**si:ch73-44m9.3 in Danio rerio**

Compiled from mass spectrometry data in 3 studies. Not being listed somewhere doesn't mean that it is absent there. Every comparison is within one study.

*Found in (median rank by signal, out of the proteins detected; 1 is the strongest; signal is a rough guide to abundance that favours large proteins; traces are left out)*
larva	no. 2000 of 6000 (1 study)
larval trunk	no. 3500 of 5700 (1 study)

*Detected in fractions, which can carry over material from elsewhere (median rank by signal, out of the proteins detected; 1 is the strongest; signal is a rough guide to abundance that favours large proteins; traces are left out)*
skeletal muscle, mitochondria	no. 190 of 1100 (1 study)